Rmet_0372 – Import inner membrane translocase, subunit Tim44 in Cupriavidus metallidurans [Q1LRG8]

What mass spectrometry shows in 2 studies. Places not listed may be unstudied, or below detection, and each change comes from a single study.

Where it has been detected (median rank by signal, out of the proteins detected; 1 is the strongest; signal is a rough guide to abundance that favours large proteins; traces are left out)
* cultured cells	no. 920 of 1900 (2 studies, 720 to 1100)

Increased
* Cupriavidus metallidurans CH34 cells in mineral water | copper (5 h) vs untreated | 2.3× (n=3)
* Cupriavidus metallidurans CH34 cells in mineral water | copper (24 h) vs untreated | 5.9× (n=3)
* Cupriavidus metallidurans CH34 cells in mineral water | copper (5 days) vs untreated | 3.7× (n=3)
* Cupriavidus metallidurans CH34 cells in mineral water | copper ions (2 days) vs untreated | 2.6× (n=3)
* Cupriavidus metallidurans CH34 cells in mineral water | copper ions (3 days) vs untreated | 2.2× (n=3)
* Cupriavidus metallidurans CH34 cells in mineral water | copper ions (4 days) vs untreated | 2.8× (n=3)